## hpxa – Hemopexin, Oreochromis niloticus

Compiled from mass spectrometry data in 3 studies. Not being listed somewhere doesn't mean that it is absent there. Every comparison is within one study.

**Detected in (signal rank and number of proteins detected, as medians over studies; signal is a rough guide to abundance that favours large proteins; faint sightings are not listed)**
* kidney | no. 12 of 1100 (1 study)
* sperm | no. 980 of 2700 (1 study)

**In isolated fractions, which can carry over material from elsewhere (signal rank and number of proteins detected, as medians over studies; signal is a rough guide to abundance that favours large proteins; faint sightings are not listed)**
* scales, hot-water extracted gelatin | no. 80 of 300 (1 study)